**Less-polar metabolites in particulate matter from bottom sea-ice cores, western Antarctic Peninsula**

Bottom 5-cm sections of sea-ice cores collected near Palmer Station in November 2018 were melted at 4 °C into filtered seawater and the particles collected on 0.2 µm filters. A targeted panel of less polar metabolites, including aromatic amino acids, vitamins, pigments, indoles and bacterial acyl-homoserine lactones, was measured by reversed-phase LC-MS in positive ion mode.

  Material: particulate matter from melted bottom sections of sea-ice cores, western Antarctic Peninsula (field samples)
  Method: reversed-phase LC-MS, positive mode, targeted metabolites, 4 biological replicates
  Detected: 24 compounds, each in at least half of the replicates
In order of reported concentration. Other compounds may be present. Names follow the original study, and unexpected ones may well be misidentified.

  Phenylalanine
  Tryptophan
  Xanthine
  S-Adenosylmethionine
  CAR 4:0
  Carotene
  Agmatine
  Indoleacetic acid
  Riboflavin
  Glutathione
  Kynurenine
  C14-HSL
  Pyridoxal
  Methylthioadenosine
  Methyl indole-3-acetate
  Pantothenic acid
  Indole-3-acetamide
  Vitamin B6
  3-Hydroxy-C12-HSL
  Vitamin B12
  3-Oxo-C8-HSL
  3-Oxo-C12-HSL
  Desthiobiotin
  7-Dehydrocholesterol